Title: Brassica oleracea A0A0D3CKA4 (Pectinesterase)

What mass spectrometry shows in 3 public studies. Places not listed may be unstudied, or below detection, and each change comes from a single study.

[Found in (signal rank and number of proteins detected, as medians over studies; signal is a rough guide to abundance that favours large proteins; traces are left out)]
- leaf — rank 1200 of 5200 (1 study)

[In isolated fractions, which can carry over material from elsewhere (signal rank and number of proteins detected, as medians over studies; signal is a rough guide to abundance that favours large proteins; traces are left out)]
- oral secretion, regurgitant (Pieris brassicae with Brassica oleracea) — rank 36 of 480 (1 study)
- apoplast, extracellular vesicles — rank 140 of 890 (1 study)